Bos taurus ECM2, Extracellular matrix protein 2

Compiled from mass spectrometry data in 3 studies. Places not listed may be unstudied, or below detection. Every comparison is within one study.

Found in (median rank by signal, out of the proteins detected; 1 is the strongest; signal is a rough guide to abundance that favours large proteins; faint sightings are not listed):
- vitreous humor  no. 570 of 1200 (1 study)

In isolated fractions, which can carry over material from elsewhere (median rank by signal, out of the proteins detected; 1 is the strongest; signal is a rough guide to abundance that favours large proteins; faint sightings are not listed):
- ovarian medulla, decellularized extracellular matrix  no. 360 of 2200 (1 study)
- ovarian cortex, decellularized extracellular matrix  no. 420 of 1900 (1 study)

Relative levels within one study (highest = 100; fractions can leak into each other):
- ovarian medulla decellularized extracellular matrix 100, ovarian cortex decellularized extracellular matrix 68, endometrium decellularized extracellular matrix 41, oviduct decellularized extracellular matrix 17

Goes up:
- heat inactivation after EV depletion vs heat inactivation before EV depletion, in small extracellular vesicles isolated by ultracentrifugation from foetal bovine serum: 1.5-fold (n=3)

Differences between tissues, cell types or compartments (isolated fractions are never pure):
- endometrium vs oviduct, in Bos taurus decellularized extracellular matrix: 2.3-fold higher (n=10)